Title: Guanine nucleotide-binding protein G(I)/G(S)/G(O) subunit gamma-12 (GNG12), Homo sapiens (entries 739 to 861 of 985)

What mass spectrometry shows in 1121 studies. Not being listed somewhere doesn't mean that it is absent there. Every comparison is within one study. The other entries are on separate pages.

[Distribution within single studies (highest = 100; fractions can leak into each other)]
RKO cells 100, HT-29 cells 74, induced pluripotent stem cells 51
foreskin fibroblasts 100, embryoid bodies 54, embryonic stem cells 36
foreskin fibroblasts 100, embryoid bodies 29, embryonic stem cells 23
ACHN cells 100, ECRF24 cells 81, A-498 cells 80, Caki-1 cells 60, down to Caki-2 cells 38
G-361 cells 100, RPMI-7951 cells 93, SH-4 cells 89, A375 cells 83, down to SK-MEL-1 cells 3
COG-LL-355h cells 100, COG-LL-394h cells 86, MHH-CALL-4 cells 78, Kasumi-2 cells 68, down to KARPAS-45 cells 14
KYSE-270 cells 100, SU.86.86 cells 77, TT cells 24
foreskin fibroblasts 100, embryonic stem cells 7
HFE cells 100, MKN cells 36, NUGC cells 27
fractions of trophectoderm stem cells: extracellular vesicles 100
SK-N-AS cells 100, CAL-33 cells 82, HEK293T cells 29, Jurkat cells 21
skull 100, vertebra 57, pelvis 41
RPE1 cells 100, U2OS cells 57, HCT116 cells 19, HEK293T cells 16
SNU-182 cells 100, SNU-387 cells 77, PH5CH hepatocytes 69, HLF cells 68, down to Hep3B cells 11
SK-MEL-147 cells 100, BLM cells 88, LPS141 cells 85, NCI-H1975 cells 72, down to K562 cells 2
cancer-associated fibroblasts culture medium 100, lung cancer cell lines culture medium 75, pancreatic cancer cell lines culture medium 61, colorectal cancer cell lines culture medium 46
HPAC cells 100, SW1990 cells 90, Panc 10.05 cells 78, AsPC-1 cells 74, down to MIA PaCa-2 cells 30
SNU-182 cells 100, SNU-387 cells 77, PH5CH cells 68, HLF cells 68, down to Hep3B cells 11
NCI-H1975 cells culture medium 100, NCI-H23 cells culture medium 50, NCI-H1437 cells culture medium 36
pancreatic stellate cells 100, PANC-1 and stellate cell co-culture 52, PANC-1 cells 32
SK-OV-3 cells 100, KURAMOCHI cells 86, JHOC-5 cells 62, CaOV3 cells 56, down to A2780 cells 11
gastric tumor stroma 100, gastric tumor tissue 41, gastric tumor tissue immune cells 25
MCF-12F cells mitochondria 100, MDA-MB-231 cells mitochondria 20, T47D cells mitochondria 5
BT-549 cells 100, MCF10A cells 62, MDA-MB-231 cells 40
fractions of HEK293T cells: microsomes 100, whole 44, REEP5-positive ER membrane vesicles 29
fractions of HEK293T cells: microsomes 100, whole 63, SEC61b-positive ER membrane vesicles 33

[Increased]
human A375 melanoma cells; 6-thioguanine vs untreated, in parental cells: 2.3-fold (n=3, technical repeats)
BRAF-inhibitor-resistant human A375R melanoma cells selected with PLX4032 vs human A375 melanoma cells; BRAF-inhibitor-resistant A375R vs parental A375, both DMSO-treated: 1.6-fold (n=4)
human A549 lung adenocarcinoma cells pre-treated with interferon alpha; RTCB knockout vs non-targeting control, both pre-treated with interferon alpha: 1.9-fold (n=4)
human A673 Ewing sarcoma cells with doxycycline-inducible EWSR1-FLI1 shRNA; doxycycline-induced EWSR1-FLI1 knockdown vs untreated: 1.7-fold (n=3)
human ASC/TERT1 adipose-derived mesenchymal stem cells carrying an empty vector; osteogenic induction for 14 days vs growth medium (day 0), mock control cells: 2.8-fold (n=3)
extracellular vesicles from conditioned medium of human bone marrow mesenchymal stromal cells vs extracellular vesicles prepared from unconditioned platelet lysate-supplemented culture medium; active MSC-EV preparations vs platelet lysate EV control: 33-fold (n=3)
human BT-549 breast cancer cells vs human MCF-10A breast epithelial cells; BT-549 triple-negative breast cancer cells vs non-tumorigenic MCF-10A cells: 1.6-fold (n=9)
human cerebral organoids derived from stem cells; day 25 vs day 0 of differentiation: 1.5-fold (n=4)
human cerebral organoids derived from stem cells; day 70 vs day 0 of differentiation: 1.9-fold (n=4)
human cerebral organoids derived from stem cells; day 120 vs day 0 of differentiation: 2.2-fold (n=4)
human CHLA-10 Ewing sarcoma cells with doxycycline-inducible EWSR1-FLI1 shRNA; doxycycline-induced EWSR1-FLI1 knockdown vs untreated: 2.4-fold (n=3)
differentiated epithelial cells of human colon organoids grown in vitro vs stem cells of human colon organoids grown in vitro; differentiated cells vs stem cells: 1.9-fold (n=3)
cultured human cells; STM METTL3 inhibitor vs DMSO: 1.4-fold (n=4)
embryoid bodies differentiated from human H9 embryonic stem cells vs human H9 embryonic stem cells; embryoid body differentiation vs undifferentiated stem cells: 1.5-fold (n=3)
human EW-22 Ewing sarcoma cells with doxycycline-inducible EWSR1-FLI1 shRNA; doxycycline-induced EWSR1-FLI1 knockdown vs untreated: 2.4-fold (n=3)
human EW-7 Ewing sarcoma cells with doxycycline-inducible EWSR1-FLI1 shRNA; doxycycline-induced EWSR1-FLI1 knockdown vs untreated: 1.8-fold (n=3)
frontal cortex tissue homogenates from human donors; Alzheimer's disease (Braak 4-6) vs non-demented controls (Braak 0-3): 1.6-fold (n=30)
synaptosomes from postmortem human frontal cortex; C9ORF72 frontotemporal dementia vs control: 2.1-fold (n=10)
human GSC456 glioblastoma stem cells; YRDC knockdown vs control knockdown, both in high threonine medium: 1.3-fold (n=4)
human HEK293 cells; MRPS27 knockout vs wild type: 1.5-fold (n=4)
human HEK293 cells; MRPS31 knockout vs wild type: 2.2-fold (n=4)
human HEK293T cells; CerS6-Flag transfection vs empty vector: 1.9-fold (n=4)
human HEK293T cells; chronic heat stress 39 °C for 4 days vs 37 °C, wild type: 1.7-fold (n=3)
human HEK293T cells; chronic heat stress 39 °C for 4 days vs 37 °C, Hsp90α knockout: 2.2-fold (n=3)
human HEK293T cells; chronic heat stress 39 °C for 4 days vs 37 °C, Hsp90β knockout: 2.3-fold (n=3)
human HEK293T cells; MG132 vs DMSO in cysteine-free medium: 1.8-fold (n=4)
human HEK293T cells; MLN4924 vs DMSO in cysteine-free medium: 1.8-fold (n=4)
differentiated human HepaRG hepatocyte-like cells; middle-dose deoxynivalenol vs DMSO vehicle: 1.7-fold (n=4)
differentiated human HepaRG hepatocyte-like cells; high-dose deoxynivalenol vs DMSO vehicle: 2.1-fold (n=4)
human induced pluripotent stem cells undergoing hepatogenic differentiation; day 12 of hepatogenic differentiation vs day 0 undifferentiated: 6.2-fold (n=4)
human induced pluripotent stem cells undergoing hepatogenic differentiation; day 12 of HC3X differentiation vs day 0 undifferentiated: 5.5-fold (n=4)
human induced pluripotent stem cells undergoing hepatogenic differentiation; day 20 of HC3X differentiation vs day 0 undifferentiated: 6.9-fold (n=4)
human Huh7 hepatoma cells; SARS-CoV infection (24 h) vs mock: 1.9-fold (n=3)
human Huh7 hepatoma cells; SARS-CoV infection (48 h) vs mock: 1.7-fold (n=3)
human Huh7.5 hepatoma cells transduced with lentivirus; Zika virus infection vs mock, in empty-vector control cells: 2.7-fold (n=4)
human Huh7.5 hepatoma cells transduced with lentivirus; dengue virus 2 infection vs mock, in empty-vector control cells: 2.2-fold (n=5)
proliferative early-passage human IMR90 lung fibroblasts; Inflachromene (5 days) vs untreated: 1.6-fold (n=3)
induced hepatocytes differentiated from human iPSCs in culture vs human induced pluripotent stem cells; induced hepatocytes vs iPSCs, both control: 1.9-fold (n=5)
human hiPSC-derived Ngn2-induced neurons vs human hiPSCs; Ngn2-induced neurons (18 days) vs hiPSCs: 4.3-fold (n=2)
human iPSC-derived cardiomyocytes; day 60 vs day 5 of maturation, wild type: 27-fold (n=3)
human iPSC-derived cardiomyocytes; day 60 vs day 5 of maturation, cTnC D65A mutant: 29-fold (n=3)
human induced pluripotent stem cells differentiated into keratinocytes in culture; passage 0 vs day 17 of differentiation: 2.3-fold (n=5)
human Ff-I01 iPSCs differentiated into hepatocyte-like cells in 2D culture; day 9 of differentiation vs day 0 iPSCs: 1.5-fold (n=3)
human Ff-I01 iPSCs differentiated into hepatocyte-like cells in 2D culture; day 11 of differentiation vs day 0 iPSCs: 2.8-fold (n=3)
human Ff-I01 iPSCs differentiated into hepatocyte-like cells in 2D culture; day 13 of differentiation vs day 0 iPSCs: 6.4-fold (n=3)
human Ff-I01 iPSCs differentiated into hepatocyte-like cells in 2D culture; day 17 of differentiation vs day 0 iPSCs: 14-fold (n=2)
human Ff-I01 iPSCs differentiated into hepatocyte-like cells in 2D culture; day 21 of differentiation vs day 0 iPSCs: 10-fold (n=3)
human jejunal enteroids derived from adult stem cells; basal-out suspension culture vs Matrigel culture, both in differentiation medium for 6 days: 1.6-fold (n=4)
human jejunal enteroids derived from adult stem cells; apical-out suspension culture vs Matrigel culture, both in differentiation medium for 6 days: 2.2-fold (n=4)
lysosomes isolated by Lyso-IP from human K562 CRISPRi cells (total lysosomal extract); MYLIP knockdown vs non-targeting control: 1.7-fold (n=3)
left ventricular myocardial tissue of human adults; aortic valve stenosis vs mitral valve regurgitation: 1.9-fold (n=17)
RIPA-soluble protein fraction of human liver tissue; severe alcohol-related hepatitis vs healthy liver: 1.9-fold (n=11)
RIPA-soluble protein fraction of human liver tissue; alcohol-related cirrhosis vs healthy liver: 1.7-fold (n=11)
human MCF7 breast cancer cells; long-term estrogen-deprived (LTED) vs parental, both serum-starved and unstimulated: 2.8-fold (n=3)
human MCF7 breast cancer cells; long-term estrogen-deprived (LTED) cells in their own estrogen-free medium vs parental cells in normal medium: 2.2-fold (n=3)
human MCF7 breast cancer cells; long-term estrogen deprivation vs parental regular medium: 2.9-fold (n=3)
human MDA-MB-231 breast cancer cells; palbociclib (7 days) vs DMSO, in serum-containing medium: 1.7-fold (n=2)
human MDA-MB-231 breast cancer cells; palbociclib (7 days) vs DMSO, serum-free medium for the last 24 h: 1.6-fold (n=3)
serum-free culture medium of human MDA-MB-231 breast cancer cells; palbociclib (7 days) vs DMSO: 2.4-fold (n=3)
WHO grade I meningioma tumour tissue from patients; formalin-fixed paraffin-embedded vs fresh frozen preservation: 5-fold (n=8)
human MHH-ES-1 Ewing sarcoma cells with doxycycline-inducible EWSR1-FLI1 shRNA; doxycycline-induced EWSR1-FLI1 knockdown vs untreated: 1.9-fold (n=3)
hSYN1::dTomato-positive cells FACS-sorted from telencephalic organoids grown from human H9 dual reporter stem cells; day 120 vs day 40 in hSYN1::dTomato+ neurons: 1.4-fold (n=3)
human OE33 oesophageal adenocarcinoma cells; radioresistant OE33R vs parental radiosensitive OE33P: 1.6-fold (n=4)
human PANC-1 pancreatic cancer cells; RMC-7977 (168 h) vs DMSO: 1.6-fold (n=3)
pancreatic cells differentiated in vitro from human embryonic stem cell line HUES8; day 59 duct-like organoids vs day 13 pancreatic progenitors: 2.5-fold (n=3)
human PaTu-8902 pancreatic cancer cells; 500 nM brequinar (7 days) vs DMSO: 1.5-fold (n=3)
human PaTu-8902 pancreatic cancer cells; 5 uM brequinar (7 days) vs DMSO: 1.7-fold (n=3)
neurons differentiated from human pluripotent stem cells; fragile X syndrome vs control: 2.5-fold (n=4)
human ReNcell neural stem cells differentiated into neurons; day 3 vs day 0 of neuronal induction, 2D culture: 1.5-fold (n=2)
human ReNcell neural stem cells differentiated into neurons; day 8 vs day 0 of neuronal induction, 2D culture: 2.1-fold (n=2)
human ReNcell neural stem cells differentiated into neurons; day 18 vs day 0 of neuronal induction, 2D culture: 2.1-fold (n=2)
human ReNcell neural stem cells differentiated into neurons; day 3 vs day 0 of neuronal induction, 3D culture: 1.5-fold (n=2)
human ReNcell neural stem cells differentiated into neurons; day 8 vs day 0 of neuronal induction, 3D culture: 1.3-fold (n=2)
in vitro differentiated human SGBS adipocytes; 10 µM TBBPS vs DMSO (8 days): 1.6-fold (n=4)
in vitro differentiated human SGBS adipocytes; 10 µM TCBPS vs DMSO (8 days): 1.6-fold (n=4)
human SH-SY5Y neuroblastoma cells; heterozygous USP7 knockout vs wild type, differentiated: 2.3-fold (n=3)
human SH-SY5Y neuroblastoma cells; retinoic acid in 10% FBS for 6 days vs undifferentiated: 1.9-fold (n=3)
human SH-SY5Y neuroblastoma cells; retinoic acid then retinoic acid plus TPA in 10% FBS for 6 days vs undifferentiated: 1.9-fold (n=3)
human SH-SY5Y neuroblastoma cells; differentiation for 10 days vs undifferentiated, wild type: 1.6-fold (n=3)
formalin-fixed paraffin-embedded soft tissue sarcoma tumours from patients; leiomyosarcoma vs undifferentiated pleomorphic sarcoma: 1.5-fold (n=10)
sputum of adults and adolescents; primary ciliary dyskinesia vs cystic fibrosis before therapy: 1.9-fold (n=29)
human pluripotent stem cells differentiating into cerebral organoids; 1 day vs 0 min of differentiation: 1.3-fold (n=4)
human pluripotent stem cells differentiating into cerebral organoids; 4 days vs 0 min of differentiation: 2-fold (n=4)
human pluripotent stem cells differentiating into cerebral organoids; 8 days vs 0 min of differentiation: 2.3-fold (n=4)
human SW620 colorectal adenocarcinoma cells vs human SW480 colorectal adenocarcinoma cells; SW620 vs SW480 cells: 1.4-fold (n=3)
laser-microdissected grey matter of temporal cortex from human post-mortem brain; semantic dementia vs non-demented controls: 2.7-fold (n=22)
post-mortem middle temporal lobe grey matter from human donors; early-onset Alzheimer's disease vs age-matched cognitively unimpaired younger controls: 1.7-fold (n=11)
human U937 promonocytic cells; prostratin vs untreated: 1.3-fold (n=3)
human U937 promonocytic cells; DON vs untreated: 1.4-fold (n=3)
human UM-Chor1 chordoma cells expressing Cas9; TBXT-inhibiting DARPin D4 vs control DARPin E3_5, both with non-targeting sgRNA: 1.5-fold (n=3)

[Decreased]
human 22Rv1 prostate cancer cells vs human RWPE-1 benign prostate epithelial cells; 22Rv1 prostate cancer cells vs benign RWPE-1 cells, both in MEM: 8.9-fold (n=3)
human A375 melanoma cells; auranofin vs untreated control: 1.5-fold (n=3)
adrenal gland tissue from children; adrenocortical tumour vs normal adrenal tissue: 1.8-fold (n=32)
high-abundance-protein-depleted serum from adult humans; COVID-19 patients vs healthy controls: 1.7-fold (n=7)
extracellular vesicles isolated from the interstitium of human colon tissue; colon tumour vs non-tumour mucosa: 1.8-fold (n=10)
pan-cytokeratin-positive keratinocytes laser-microdissected from FFPE skin biopsies of people; toxic epidermal necrolysis vs healthy skin: 1.9-fold (n=5)
human HAP1 cells; USP18 knockout vs wild type, both treated with IFN: 1.7-fold (n=3)